== Lipid species in newborn mouse liver (postnatal day 0, wild-type Csf1r-flox pups) (1 to 251 of 503) ==

Livers were taken from mouse pups on the day of birth and their lipids were extracted and measured by direct-infusion shotgun lipidomics in positive ion mode, with amounts calculated against class-specific internal standards. These pups are the wild-type controls from a cross in which Tnfrsf11a-Cre deletes Csf1r, the receptor that macrophages need to survive, in order to remove embryonic Kupffer cells, the liver's resident macrophages. They carry floxed Csf1r but no Cre, so their macrophages are intact. At birth the liver is switching from using stored glycogen to fat-based metabolism.

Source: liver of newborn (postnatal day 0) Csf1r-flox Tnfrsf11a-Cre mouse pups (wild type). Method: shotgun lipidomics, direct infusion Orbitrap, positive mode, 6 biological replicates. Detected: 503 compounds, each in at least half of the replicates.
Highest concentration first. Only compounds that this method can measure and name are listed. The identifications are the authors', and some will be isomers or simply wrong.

Rank	Molecule	Detected in
1	TG 52:2	6/6
2	CE 18:1	6/6
3	PC 34:1	6/6
4	TG 52:3	6/6
5	PC 34:2	6/6
6	TG 54:3	6/6
7	PC 36:2	6/6
8	PE 38:4	6/6
9	PC 36:4	6/6
10	PE 38:6	6/6
11	TG 50:2	6/6
12	PC 38:6	6/6
13	PS 38:4	6/6
14	PC 38:4	6/6
15	TG 50:1	6/6
16	PC 36:3	6/6
17	PC 36:1	6/6
18	PC 38:5	6/6
19	TG 54:2	6/6
20	TG 54:4	6/6
21	PC 40:6	6/6
22	PE 38:5	6/6
23	TG 52:4	6/6
24	PC 32:0	6/6
25	SM 18:1;O2/16:0	6/6
26	PS 40:6	6/6
27	PE 40:6	6/6
28	CE 18:0	6/6
29	PC 32:1	6/6
30	TG 50:3	6/6
31	CE 16:1	6/6
32	PC 40:5	6/6
33	CE 18:2	6/6
34	PS 40:5	6/6
35	TG 56:6	6/6
36	TG 54:5	6/6
37	PS 36:1	6/6
38	TG 56:7	6/6
39	PE 36:2	6/6
40	PE 36:4	6/6
41	PE 40:7	6/6
42	SM 18:1;O2/24:1	6/6
43	PC 40:7	6/6
44	TG 54:6	6/6
45	PC 34:3	6/6
46	CE 16:0	6/6
47	TG 48:1	6/6
48	PE 36:3	6/6
49	SM 18:1;O2/24:0	6/6
50	PE 34:2	6/6
51	TG 58:7	6/6
52	TG 56:5	6/6
53	SM 18:1;O2/22:0	6/6
54	TG 58:8	6/6
55	DG 34:1	6/6
56	TG 48:2	6/6
57	PC 36:5	6/6
58	PE 40:5	6/6
59	CE 20:4	6/6
60	PS 36:2	6/6
61	PS 40:4	6/6
62	TG 52:5	6/6
63	DG 36:2	6/6
64	LPC 16:0	6/6
65	HexCer 18:1;O2/24:0	6/6
66	TG 56:8	6/6
67	SM 18:1;O2/18:0	6/6
68	PS 38:6	6/6
69	TG 56:3	6/6
70	PS 38:5	6/6
71	LPC 18:0	6/6
72	PC O-34:0	6/6
73	PC 38:7	6/6
74	LPE 18:0	6/6
75	TG 54:7	6/6
76	HexCer 18:1;O2/16:0	6/6
77	TG 56:4	6/6
78	TG 58:9	6/6
79	TG 58:6	6/6
80	PS 34:1	6/6
81	PS 36:4	6/6
82	MG 16:0	6/6
83	TG 50:4	6/6
84	PG 34:1	6/6
85	PE 36:1	6/6
86	CE 22:4	6/6
87	LPE 16:0	6/6
88	DG 34:2	6/6
89	PC O-38:4	6/6
90	PS 38:3	6/6
91	PE 38:3	6/6
92	DG 36:1	6/6
93	HexCer 18:1;O2/22:0	6/6
94	TG 48:0	6/6
95	CE 20:3	6/6
96	PC 30:0	6/6
97	MG 18:1	6/6
98	PC O-36:3	6/6
99	HexCer 18:1;O2/24:1	6/6
100	LPC 18:1	6/6
101	TG 51:2	6/6
102	TG 53:6	6/6
103	Cer 18:1;O2/24:1	6/6
104	PA 34:1	6/6
105	TG 53:2	6/6
106	Cer 18:1;O2/16:0	6/6
107	PC 32:2	6/6
108	SM with a 24:2 acyl chain	6/6
109	LPC O-18:0	6/6
110	PS 40:7	6/6
111	PC 34:4	6/6
112	PE 40:4	6/6
113	TG 53:3	6/6
114	TG 48:3	6/6
115	TG 46:1	6/6
116	PE 36:5	6/6
117	CE 20:1	6/6
118	Cer 18:1;O2/24:0	6/6
119	PE 38:7	6/6
120	TG 60:7	6/6
121	LPE 18:1	6/6
122	HexCer 18:1;O2/18:0	6/6
123	DG 36:3	6/6
124	TG 56:2	6/6
125	CE 20:2	6/6
126	TG 52:6	6/6
127	TG 60:8	6/6
128	SM 18:1;O2/20:0	6/6
129	TG 60:10	6/6
130	PC 38:2	6/6
131	TG 58:5	6/6
132	MG 18:0	6/6
133	TG 60:9	6/6
134	PG 36:2	6/6
135	TG 58:10	6/6
136	PE 34:3	6/6
137	TG 53:7	6/6
138	DG 32:0	6/6
139	DG 32:1	6/6
140	TG 60:11	6/6
141	TG 51:3	6/6
142	PE 40:8	6/6
143	Cer 18:1;O2/22:0	6/6
144	PC O-34:1	6/6
145	LPE 22:6	6/6
146	PE 32:1	6/6
147	PC O-36:1	6/6
148	LPE 20:4	6/6
149	TG 46:2	6/6
150	SM with a 18:3 acyl chain	6/6
151	TG 55:7	6/6
152	PE O-38:4	6/6
153	HexCer 18:0;O2/18:3	6/6
154	SM with a 16:1 acyl chain	6/6
155	TG 51:1	6/6
156	PC 36:6	6/6
157	CE 18:3	6/6
158	PC O-36:2	6/6
159	DG 34:0	6/6
160	SM 18:1;O2/22:1	6/6
161	Cer 18:1;O2/18:0	6/6
162	PC O-38:3	6/6
163	PS 40:2	6/6
164	LPC 18:2	6/6
165	LPC 22:6	6/6
166	PE O-36:4	6/6
167	PA 36:2	6/6
168	PA 34:2	6/6
169	LPC 20:4	6/6
170	TG 60:6	6/6
171	PE O-38:5	6/6
172	LPC 24:0	6/6
173	PC O-40:6	6/6
174	TG 49:1	6/6
175	TG 50:5	6/6
176	PS 42:5	6/6
177	TG 54:8	6/6
178	TG 56:9	6/6
179	PC O-38:5	6/6
180	PS 38:2	6/6
181	TG 46:0	6/6
182	TG 60:12	6/6
183	TG 53:4	6/6
184	SM 18:1;O2/18:1	6/6
185	PS 40:1	5/6
186	TG 49:2	6/6
187	CE 24:1	6/6
188	PS 38:1	6/6
189	PC O-40:5	6/6
190	Hex2Cer 18:1;O2/24:0	6/6
191	PS 40:3	6/6
192	PC 30:1	6/6
193	PS 42:4	6/6
194	Hex2Cer 18:1;O2/24:1	6/6
195	TG 62:12	6/6
196	PC 42:6	6/6
197	TG 58:4	6/6
198	CE 22:3	6/6
199	PE 38:2	6/6
200	PC 42:7	6/6
201	TG 62:11	6/6
202	TG 53:1	6/6
203	SM 18:1;O2/26:0	6/6
204	TG 55:8	6/6
205	CE 20:0	6/6
206	PG 38:4	6/6
207	PS 42:2	5/6
208	Cer 18:1;O2/24:2	6/6
209	TG 52:7	6/6
210	TG 58:3	6/6
211	TG 53:5	6/6
212	TG 44:2	6/6
213	PC O-36:0	6/6
214	PC 42:5	6/6
215	CE 14:0	6/6
216	LPE 22:5	6/6
217	PE O-38:3	6/6
218	PE O-36:1	6/6
219	TG 42:1	6/6
220	PA 36:1	6/6
221	TG 62:13	6/6
222	LPC 22:5	6/6
223	PE O-36:3	6/6
224	PC O-36:4	6/6
225	TG 44:1	6/6
226	PE 42:8	6/6
227	DG 38:2	6/6
228	LPC 16:1	6/6
229	PS 42:6	5/6
230	CE 24:2	6/6
231	PE 32:0	6/6
232	CE 22:1	6/6
233	PC 32:3	6/6
234	PE O-40:6	6/6
235	SM 18:1;O2/26:1	6/6
236	CE 24:4	6/6
237	TG 53:8	6/6
238	DG 38:4	6/6
239	PE O-40:5	6/6
240	PG 40:6	6/6
241	DG 36:4	6/6
242	PA 36:4	6/6
243	PC O-40:4	6/6
244	MG 18:2	5/6
245	PG 36:3	6/6
246	PC 38:1	6/6
247	TG 55:3	6/6
248	PS 42:3	5/6
249	CE 22:2	6/6
250	PE O-34:1	6/6
251	TG 46:3	6/6

Triacylglycerols such as TG 52:2, TG 52:3 and TG 50:2 rank near the top, alongside cholesteryl oleate (CE 18:1) and the common membrane phosphatidylcholines PC 34:1 and PC 34:2. Polyunsaturated phosphatidylethanolamines like PE 38:4 and PE 38:6, most likely carrying arachidonic and docosahexaenoic acid, are also prominent. At this age the liver still contains blood-forming cells as well as circulating blood, so not every lipid comes from hepatocytes.